## PABPN1 – RRM domain-containing protein in Gallus gallus

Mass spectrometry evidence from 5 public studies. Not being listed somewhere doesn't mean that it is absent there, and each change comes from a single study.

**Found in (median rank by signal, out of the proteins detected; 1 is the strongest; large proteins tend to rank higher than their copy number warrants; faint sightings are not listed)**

chondrogenic micromass culture [rank 650 of 5900 (1 study)]
bursa of Fabricius (Gallus gallus with Reticuloendotheliosis virus) [rank 1400 of 5600 (1 study)]
midbrain [rank 2200 of 5800 (1 study)]

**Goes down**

chondrogenic micromass cultures from chicken embryonic limb bud chondroprogenitor cells; day 6 vs day 1 of chondrogenic culture: 1.5× (n=3)

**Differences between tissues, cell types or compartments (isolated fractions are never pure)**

Gallus gallus embryo cells; migrasomes (collagen) vs cell body: 3.3× lower (n=3)
Gallus gallus embryo cells; migrasomes (trypsin) vs cell body: 3.5× lower (n=2)

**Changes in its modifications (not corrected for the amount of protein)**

S185 phosphorylation (A0A3Q3A2E9): chicken embryos (blastoderm); diapause (cold storage at 16 °C for about a week) vs fresh: 1.4× higher (n=3)